== Candida albicans MET10, Sulfite reductase subunit alpha [A0A1D8PIF6] ==

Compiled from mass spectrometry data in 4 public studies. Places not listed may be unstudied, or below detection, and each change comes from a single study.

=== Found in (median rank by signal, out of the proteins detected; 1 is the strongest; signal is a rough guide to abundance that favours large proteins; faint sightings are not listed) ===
• cultured cells [no. 490 of 3600 (3 studies, 360 to 1300)]
• bone marrow-derived macrophages (Mus musculus with Candida albicans) [no. 4700 of 9300 (1 study)]

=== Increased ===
• Candida albicans cells; 15 min copper stress vs before copper, wild type: 1.6× (n=3)
• Candida albicans cells; 60 min copper stress vs before copper, wild type: 1.9× (n=2)

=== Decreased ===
• Candida albicans SC5314 cells; YNB-NAG vs YNB minimal medium: 2× (n=4)
• Candida albicans SC5314 cells; Lee medium vs YNB minimal medium: 3.5× (n=4)
• Candida albicans SC5314 cells; Spider medium vs YNB minimal medium: 2.4× (n=4)